Ctu1 knockout versus control in rapamycin-treated mouse EPP2 pancreatic cancer cells [1-214 of 857]

Mouse EPP2 pancreatic cancer cells were given a Ctu1 guide RNA or a control guide, and Cas9 was induced with doxycycline for 4 days. Both lines were then treated with 50 nM rapamycin for 40 hours. Ctu1 thiolates uridine 34 of certain tRNAs, and rapamycin inhibits mTORC1, the main driver of protein synthesis.

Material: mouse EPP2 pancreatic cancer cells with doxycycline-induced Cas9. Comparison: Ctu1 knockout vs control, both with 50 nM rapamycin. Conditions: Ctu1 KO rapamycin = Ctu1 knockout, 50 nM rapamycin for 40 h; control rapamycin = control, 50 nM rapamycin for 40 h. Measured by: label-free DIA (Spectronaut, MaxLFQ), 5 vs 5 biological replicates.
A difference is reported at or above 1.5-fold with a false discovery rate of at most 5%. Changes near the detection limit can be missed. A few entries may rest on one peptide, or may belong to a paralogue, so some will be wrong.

Of 7613 proteins tested, 440 were higher and 417 lower in “Ctu1 KO rapamycin” than in “control rapamycin”.

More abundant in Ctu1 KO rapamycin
Mitochondrial 10-formyltetrahydrofolate dehydrogenase (Aldh1l2) [Q8K009]: 6.9×, q=5e-05; Acyl-coenzyme A thioesterase 2, mitochondrial (Acot2) [Q9QYR9]: 4.9×, q=0.0002; Annexin A8 (Anxa8) [O35640]: 4.6×, q=0.0006; TBC1 domain family member 2A (Tbc1d2) [B1AVH7]: 4.4×, q=0.0007; UDP-glucuronosyltransferase 1A7 (Ugt1a7) [Q6ZQM8]: 4.3×, q=0.0002; Cystathionine gamma-lyase (Cth) [Q8VCN5]: 4.3×, q=0.0005; Malonyl-CoA decarboxylase, mitochondrial (Mlycd) [Q99J39]: 4.3×, q=0.02; VPS10 domain-containing receptor SorCS2 (Sorcs2) [Q9EPR5]: 4.3×, q=0.0007; All-trans-retinol dehydrogenase [NAD(+)] ADH7 (Adh7) [Q64437]: 4.3×, q=0.0004; Guanine deaminase (Gda) [Q9R111]: 3.9×, q=0.002; Neurobeachin-like protein 2 (Nbeal2) [Q6ZQA0]: 3.7×, q=0.03; Transforming growth factor beta-1-induced transcript 1 protein (Tgfb1i1) [Q62219]: 3.7×, q=0.01; Alanine aminotransferase 2 (Gpt2) [Q8BGT5]: 3.6×, q=7e-05; Dehydrogenase/reductase SDR family member 7 (Dhrs7) [Q9CXR1]: 3.6×, q=7e-05; Xanthine dehydrogenase/oxidase (Xdh) [Q00519]: 3.5×, q=0.003; Phosphoserine phosphatase (Psph) [Q99LS3]: 3.4×, q=0.0004; Myocardial zonula adherens protein (Myzap) [Q3UIJ9]: 3.4×, q=0.002; Collagen alpha-1(XV) chain (Col15a1) [O35206]: 3.4×, q=0.002; Carbonic anhydrase 13 (Ca13) [Q9D6N1]: 3.3×, q=0.005; Semaphorin-3C (Sema3c) [Q62181]: 3.3×, q=0.006.
Myosin regulatory light polypeptide 9 (Myl9) [Q9CQ19]: 3.3×, q=0.01; N-acetyl-D-glucosamine kinase (Nagk) [Q9QZ08]: 3.2×, q=0.0005; Dynactin associated protein (Dynap) [Q9D7M5]: 3.2×, q=0.03; Protocadherin 1 (Pcdh1) [Q8CFX3]: 3.1×, q=0.02; Pyrroline-5-carboxylate reductase 1, mitochondrial (Pycr1) [Q922W5]: 3.1×, q=7e-05; Tubulin polymerization-promoting protein family member 3 (Tppp3) [Q9CRB6]: 3×, q=0.005; Sodium- and chloride-dependent glycine transporter 1 (Slc6a9) [P28571]: 3×, q=0.01; Integrin alpha-2 (Itga2) [Q62469]: 3×, q=0.02; Gremlin-1 (Grem1) [O70326]: 2.9×, q=0.03; Serine protease HTRA1 (Htra1) [Q9R118]: 2.9×, q=0.005; Sphingosine kinase 1 (Sphk1) [Q8CI15]: 2.8×, q=0.003; Fibulin-2 (Fbln2) [P37889]: 2.8×, q=0.001; Phosphoenolpyruvate carboxykinase [GTP], mitochondrial (Pck2) [Q8BH04]: 2.8×, q=0.0007; Caveolin-1 (Cav1) [P49817]: 2.8×, q=0.0003; Endonuclease domain-containing 1 protein (Endod1) [Q8C522]: 2.8×, q=0.001; Actin, aortic smooth muscle (Acta2) [P62737]: 2.7×, q=0.0009; Serum paraoxonase/lactonase 3 (Pon3) [Q62087]: 2.6×, q=0.001; R86 (Serpinb9b) [Q9DAV6]: 2.6×, q=0.004; Plasminogen activator inhibitor 2, macrophage (Serpinb2) [P12388]: 2.6×, q=0.01; Synaptopodin (Synpo) [Q8CC35]: 2.6×, q=0.001.
Protein kinase C eta type (Prkch) [P23298]: 2.5×, q=0.02; Protein MTSS 1 (Mtss1) [Q8R1S4]: 2.5×, q=0.02; Synaptic vesicle membrane protein VAT-1 homolog (Vat1) [Q62465]: 2.5×, q=0.0003; Glycerol-3-phosphate acyltransferase 3 (Gpat3) [Q8C0N2]: 2.5×, q=0.009; Slit homolog 2 protein (Slit2) [Q9R1B9]: 2.5×, q=0.02; Creatine kinase B-type (Ckb) [Q04447]: 2.4×, q=0.001; Aldehyde dehydrogenase family 3 member A2 (Aldh3a2) [P47740]: 2.4×, q=0.0001; Eukaryotic initiation factor 4A-II (Eif4a2) [P10630]: 2.4×, q=0.0004; Protein FAM110C (Fam110c) [Q8VE94]: 2.4×, q=0.0009; Integrin beta-7 (Itgb7) [P26011]: 2.4×, q=0.002; Androgen-induced gene 1 protein (Aig1) [Q9D8B1]: 2.4×, q=0.01; UDP-glucuronosyltransferase 1A6 (Ugt1a6) [Q64435]: 2.4×, q=0.005; UDP-N-acetylhexosamine pyrophosphorylase-like protein 1 (Uap1l1) [Q3TW96]: 2.4×, q=0.001; Neutral cholesterol ester hydrolase 1 (Nceh1) [Q8BLF1]: 2.4×, q=0.0005; Alanine--tRNA ligase, cytoplasmic (Aars1) [Q8BGQ7]: 2.4×, q=9e-05; Tripartite motif-containing protein 16 (Trim16) [Q99PP9]: 2.4×, q=0.001; Aldo-keto reductase family 1 member A1 (Akr1a1) [Q9JII6]: 2.4×, q=8e-05; Signal transducer and activator of transcription 5A (Stat5a) [P42230]: 2.3×, q=0.002; Delta-1-pyrroline-5-carboxylate synthase (Aldh18a1) [Q9Z110]: 2.3×, q=0.0001; Transmembrane protein 19 (Tmem19) [Q91W52]: 2.3×, q=0.001.
von Willebrand factor A domain-containing protein 5A (Vwa5a) [Q99KC8]: 2.3×, q=0.003; Sulfide:quinone oxidoreductase, mitochondrial (Sqor) [Q9R112]: 2.3×, q=0.001; Dehydrogenase/reductase SDR family member 9 (Dhrs9) [Q58NB6]: 2.3×, q=0.007; Semaphorin-7A (Sema7a) [Q9QUR8]: 2.3×, q=0.002; Neuronal pentraxin-1 (Nptx1) [Q62443]: 2.2×, q=0.003; Nucleotide sugar transporter SLC35D1 (Slc35d1) [A2AKQ0]: 2.2×, q=0.002; Cytoplasmic polyadenylation element-binding protein 4 (Cpeb4) [Q7TN98]: 2.2×, q=0.003; Galectin-3 (Lgals3) [P16110]: 2.2×, q=0.0005; Hydroxylysine kinase (Hykk) [Q5U5V2]: 2.2×, q=0.001; Four and a half LIM domains protein 1 (Fhl1) [P97447]: 2.2×, q=0.009; Exostosin-1 (Ext1) [P97464]: 2.2×, q=0.0006; Cerebellar degeneration-related protein 2-like (Cdr2l) [A2A6T1]: 2.2×, q=0.0009; Selenoprotein H (Selenoh) [Q3UQA7]: 2.2×, q=0.0006; Dynein light chain Tctex-type 3 (Dynlt3) [P56387]: 2.2×, q=0.001; Presenilin-2 (Psen2) [Q61144]: 2.1×, q=0.02; Asparagine synthetase [glutamine-hydrolyzing] (Asns) [Q61024]: 2.1×, q=0.0001; RIKEN cDNA E330021D16 gene (Ube2q2l) [Q8BW45]: 2.1×, q=0.004; Transgelin (Tagln) [P37804]: 2.1×, q=0.03; BAR/IMD domain-containing adapter protein 2-like 1 (Baiap2l1) [Q9DBJ3]: 2.1×, q=0.0004; Glutathione peroxidase 1 (Gpx1) [P11352]: 2.1×, q=0.0009.
Transmembrane protein with metallophosphoesterase domain (Tmppe) [D3Z286]: 2.1×, q=0.005; R3H domain-containing protein 4 (R3hdm4) [Q4VBF2]: 2.1×, q=0.001; Pre-B-cell leukemia transcription factor-interacting protein 1 (Pbxip1) [Q3TVI8]: 2.1×, q=0.003; Glutathione S-transferase 3, mitochondrial (Mgst3) [Q9CPU4]: 2.1×, q=0.003; Uridine phosphorylase 1 (Upp1) [P52624]: 2.1×, q=0.007; GH3 domain-containing protein (Ghdc) [Q99J23]: 2.1×, q=0.002; Acyl-CoA dehydrogenase family member 10 (Acad10) [Q8K370]: 2.1×, q=0.001; taurus) similar to Pregnancy zone protein, partial (ENSEMBL:ENSBTAP00000037665): 2.1×, q=0.04; Guanylate-binding protein 2 (Gbp2) [Q9Z0E6]: 2.1×, q=0.01; Haloacid dehalogenase-like hydrolase domain-containing protein 3 (Hdhd3) [Q9CYW4]: 2.1×, q=0.04; Leukocyte elastase inhibitor (Serpinb9) [O08797]: 2.1×, q=0.0002; mRNA-decapping enzyme 1B (Dcp1b) [Q3U564]: 2×, q=0.01; Adenosine 5'-monophosphoramidase HINT2 (Hint2) [Q9D0S9]: 2×, q=0.01; Normal mucosa of esophagus-specific gene 1 protein (Nmes1) [Q810Q5]: 2×, q=0.008; UDP-glucose glycoprotein glucosyltransferase 2 (Uggt2) [E9Q4X2]: 2×, q=0.0006; Complex I assembly factor TMEM126B, mitochondrial (Tmem126b) [Q9D1R1]: 2×, q=0.002; Secernin-1 (Scrn1) [Q9CZC8]: 2×, q=0.02; 1-acylglycerol-3-phosphate O-acyltransferase ABHD5 (Abhd5) [Q9DBL9]: 2×, q=0.008; Transmembrane glycoprotein NMB (Gpnmb) [Q99P91]: 2×, q=0.01; Coiled-coil domain-containing protein 91 (Ccdc91) [Q9D8L5]: 2×, q=0.02.
Latent-transforming growth factor beta-binding protein 4 (Ltbp4) [Q8K4G1]: 2×, q=0.005; Guanine nucleotide exchange factor C9orf72 homolog (C9orf72) [Q6DFW0]: 2×, q=0.008; StAR-related lipid transfer protein 13 (Stard13) [Q923Q2]: 2×, q=0.0009; Protein Niban 1 (Niban1) [Q3UW53]: 2×, q=0.0002; Beta-hexosaminidase subunit alpha (Hexa) [P29416]: 2×, q=0.003; Serum paraoxonase/arylesterase 2 (Pon2) [Q62086]: 2×, q=0.001; taurus) 44 kDa protein (ENSEMBL:ENSBTAP00000024466): 2×, q=0.02.

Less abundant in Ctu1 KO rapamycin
Leucine-rich repeat-containing protein 58 (Lrrc58) [Q3UGP9]: 9.7×, q=0.0002; Cytoplasmic tRNA 2-thiolation protein 1 (Ctu1) [Q99J10]: 6.3×, q=0.001; Lymphocyte antigen 6C1 (Ly6c1) [P0CW02]: 4.7×, q=0.009; Cyclin-dependent kinases regulatory subunit 2 (Cks2) [P56390]: 3.4×, q=0.002; Isopentenyl-diphosphate Delta-isomerase 1 (Idi1) [P58044]: 3.4×, q=0.003; Uracil-DNA glycosylase (Ung) [P97931]: 3.3×, q=0.0007; Lymphocyte antigen 6E (Ly6e) [Q64253]: 3.3×, q=0.02; Acyl-CoA 6-desaturase (Fads2) [Q9Z0R9]: 3.2×, q=0.002; Proprotein convertase subtilisin/kexin type 9 (Pcsk9) [Q80W65]: 3.1×, q=0.0009; Leucine-rich repeat- and IQ domain-containing protein 1 (Lrriq1) [Q0P5X1]: 2.9×, q=0.008; Ubiquitin-conjugating enzyme E2 C (Ube2c) [Q9D1C1]: 2.9×, q=0.0007; Carbonic anhydrase 12 (Ca12) [Q8CI85]: 2.9×, q=0.003; Centromere protein K (Cenpk) [Q9ESN5]: 2.8×, q=0.003; Suppressor APC domain-containing protein 2 (Sapcd2) [Q9D818]: 2.8×, q=0.002; Meiotic nuclear division protein 1 homolog (Mnd1) [Q8K396]: 2.8×, q=0.001; Coiled-coil domain-containing protein 117 (Ccdc117) [Q6PB51]: 2.7×, q=0.008; REST corepressor 2 (Rcor2) [Q8C796]: 2.7×, q=0.001; Thymidine kinase, cytosolic (Tk1) [P04184]: 2.7×, q=0.0002; Sal-like protein 2 (Sall2) [Q9QX96]: 2.7×, q=0.003; U11/U12 small nuclear ribonucleoprotein 35 kDa protein (Snrnp35) [Q9D384]: 2.6×, q=0.02; Proliferation marker protein Ki-67 (Mki67) [E9PVX6]: 2.6×, q=0.0002; Nurim (Nrm) [Q8VC65]: 2.5×, q=0.0008; Cell division cycle-associated protein 7 (Cdca7) [Q9D0M2]: 2.5×, q=0.001; ADP-ribosylation factor-like protein 6-interacting protein 6 (Arl6ip6) [Q8BH07]: 2.5×, q=0.003; Protein mono-ADP-ribosyltransferase PARP16 (Parp16) [Q7TMM8]: 2.4×, q=0.02; Mis18-binding protein 1 (Mis18bp1) [Q80WQ8]: 2.4×, q=0.005.
Gap junction beta-3 protein (Gjb3) [P28231]: 2.4×, q=0.01; E3 ubiquitin-protein ligase TRAIP (Traip) [Q8VIG6]: 2.4×, q=0.01; Polycomb group RING finger protein 6 (Pcgf6) [Q99NA9]: 2.4×, q=0.004; Protein BCAP (Odf2l) [Q9D478]: 2.3×, q=0.03; Cytoplasmic tRNA 2-thiolation protein 2 (Ctu2) [Q3U308]: 2.3×, q=0.0009; Hydroxymethylglutaryl-CoA synthase, cytoplasmic (Hmgcs1) [Q8JZK9]: 2.3×, q=0.0009; Squalene synthase (Fdft1) [P53798]: 2.3×, q=0.001; MARCKS-related protein (Marcksl1) [P28667]: 2.2×, q=0.01; Transcription factor AP-2-alpha (Tfap2a) [P34056]: 2.2×, q=0.006; Kinetochore protein Spc24 (Spc24) [Q9D083]: 2.2×, q=0.005; Cyclic AMP-dependent transcription factor ATF-1 (Atf1) [P81269]: 2.2×, q=0.008; Adenylate kinase isoenzyme 6 (Ak6) [Q8VCP8]: 2.2×, q=0.001; NEDD4-binding protein 3 (N4bp3) [Q8C7U1]: 2.2×, q=0.009; Pinin (Pnn) [O35691]: 2.2×, q=0.0007; Cell division control protein 45 homolog (Cdc45) [Q9Z1X9]: 2.2×, q=0.0009; Claspin (Clspn) [Q80YR7]: 2.2×, q=0.006; RNA guanine-N7 methyltransferase activating subunit (Ramac) [Q9CQY2]: 2.2×, q=0.009; Predicted gene, 32717 (Gm32717) [A0A1W2P7S8]: 2.1×, q=0.02; PCNA-associated factor (Pclaf) [Q9CQX4]: 2.1×, q=0.0007; Required for excision 1-B domain-containing protein (Rex1bd) [Q9CYZ6]: 2.1×, q=0.003; Peptidyl-prolyl cis-trans isomerase NIMA-interacting 4 (Pin4) [Q9CWW6]: 2.1×, q=0.005; Adenine DNA glycosylase (Mutyh) [Q99P21]: 2.1×, q=0.02; Lymphocyte-specific helicase (Hells) [Q60848]: 2.1×, q=0.0003; Methylsterol monooxygenase 1 (Msmo1) [Q9CRA4]: 2.1×, q=0.003; Farnesyl pyrophosphate synthase (Fdps) [Q920E5]: 2.1×, q=0.002; Mitochondrial import inner membrane translocase subunit Tim17-A (Timm17a) [Q9Z0V8]: 2.1×, q=0.03.
Cell division cycle-associated protein 2 (Cdca2) [Q14B71]: 2.1×, q=0.0009; E2F-associated phosphoprotein (Eapp) [Q5BU09]: 2.1×, q=0.003; DNA polymerase delta subunit 3 (Pold3) [Q9EQ28]: 2.1×, q=0.0005; HAUS augmin-like complex subunit 2 (Haus2) [Q9CQS9]: 2.1×, q=0.003; Monocarboxylate transporter 4 (Slc16a3) [P57787]: 2.1×, q=0.003; Chromatin accessibility complex protein 1 (Chrac1) [Q9JKP8]: 2.1×, q=0.006; Protein LLP homolog (Llph) [Q9D945]: 2.1×, q=0.004; Kinesin-like protein KIF2C (Kif2c) [Q922S8]: 2×, q=0.0002; Origin recognition complex subunit 6 (Orc6) [Q9WUJ8]: 2×, q=0.009; Nucleolar complex protein 4 homolog (Noc4l) [Q8BHY2]: 2×, q=0.002; Importin subunit alpha-1 (Kpna2) [P52293]: 2×, q=0.002; Histone deacetylase complex subunit SAP18 (Sap18) [O55128]: 2×, q=0.001; Homeobox protein SIX4 (Six4) [Q61321]: 2×, q=0.004; Kinesin-like protein KIF20B (Kif20b) [Q80WE4]: 2×, q=0.002; Deleted in lung and esophageal cancer protein 1 homolog (Dlec1) [Q8BLA1]: 2×, q=0.003; Kinetochore protein NDC80 homolog (Ndc80) [Q9D0F1]: 2×, q=0.003; AN1-type zinc finger protein 5 (Zfand5) [O88878]: 2×, q=0.002; DnaJ homolog subfamily C member 15 (Dnajc15) [Q78YY6]: 2×, q=0.002; StAR-related lipid transfer protein 4 (Stard4) [Q99JV5]: 2×, q=0.008; Cyanocobalamin reductase / alkylcobalamin dealkylase (Mmachc) [Q9CZD0]: 2×, q=0.05; Centromere protein X (Cenpx) [Q8C4X1]: 2×, q=0.02; Lanosterol 14-alpha demethylase (Cyp51a1) [Q8K0C4]: 2×, q=0.004; RecQ-like DNA helicase BLM (Blm) [O88700]: 2×, q=0.002; Protein FRG1 (Frg1) [P97376]: 2×, q=0.0002; ATP-dependent DNA helicase DDX11 (Ddx11) [Q6AXC6]: 2×, q=0.0006; Microtubule-associated protein 9 (Map9) [Q3TRR0]: 2×, q=0.03.
Fatty acid CoA ligase Acsl3 (Acsl3) [Q9CZW4]: 2×, q=0.0008; SWISS-PROT:P35908 [P35908v2]: 2×, q=0.02; Craniofacial development protein 1 (Cfdp1) [O88271]: 2×, q=0.0008; G patch domain-containing protein 4 (Gpatch4) [Q3TFK5]: 1.9×, q=0.0005; Small kinetochore-associated protein (Knstrn) [Q9D9Z1]: 1.9×, q=0.002; Protein aurora borealis (Bora) [Q8BS90]: 1.9×, q=0.005; Kelch-like protein 25 (Klhl25) [Q8R2P1]: 1.9×, q=0.03; Kinesin-like protein KIF15 (Kif15) [Q6P9L6]: 1.9×, q=0.0004; B-cell CLL/lymphoma 7 protein family member A (Bcl7a) [Q9CXE2]: 1.9×, q=0.001; Serine/arginine-rich splicing factor 10 (Srsf10) [Q9R0U0]: 1.9×, q=0.002; Phosphomevalonate kinase (Pmvk) [Q9D1G2]: 1.9×, q=0.01; Nuclear ubiquitous casein and cyclin-dependent kinase substrate 1 (Nucks1) [Q80XU3]: 1.9×, q=0.008; Myb/SANT-like DNA-binding domain-containing protein 3 (Msantd3) [Q9CR78]: 1.9×, q=0.02; Heterogeneous nuclear ribonucleoprotein D-like (Hnrnpdl) [Q9Z130]: 1.9×, q=0.002; Centromere protein P (Cenpp) [Q9CZ92]: 1.9×, q=0.002; DNA replication ATP-dependent helicase/nuclease DNA2 (Dna2) [Q6ZQJ5]: 1.9×, q=0.002; Putative E3 ubiquitin-protein ligase UBR7 (Ubr7) [Q8BU04]: 1.9×, q=0.005; Protein CIP2A (Cip2a) [Q8BWY9]: 1.9×, q=0.0002; Zinc finger protein 106 (Znf106) [O88466]: 1.9×, q=0.003; G patch domain-containing protein 2 (Gpatch2) [Q7TQC7]: 1.9×, q=0.01; Pre-mRNA-processing factor 17 (Cdc40) [Q9DC48]: 1.9×, q=0.004; Kinesin-like protein KIF11 (Kif11) [Q6P9P6]: 1.9×, q=0.0004; Stearoyl-CoA desaturase 2 (Scd2) [P13011]: 1.9×, q=0.005; Protein Jumonji (Jarid2) [Q62315]: 1.9×, q=0.01; Chromatin assembly factor 1 subunit A (Chaf1a) [Q9QWF0]: 1.9×, q=0.0009; WD repeat and HMG-box DNA-binding protein 1 (Wdhd1) [P59328]: 1.9×, q=0.0006.
Transcription initiation factor TFIID subunit 4B (Taf4b) [G5E8Z2]: 1.9×, q=0.02; Leucine-rich repeat-containing protein 41 (Lrrc41) [Q8K1C9]: 1.9×, q=0.0004; Squalene monooxygenase (Sqle) [P52019]: 1.9×, q=0.002.

Ctu1 is strongly reduced. Proliferation proteins (Mki67, Tk1, Ube2c, Cks2) fall, as do the sterol-synthesis enzymes Idi1 and Cyp51a1 and the cholesterol regulator Pcsk9. Amino-acid stress-response targets such as Aldh1l2, Cth, Psph and Gpt2 are increased.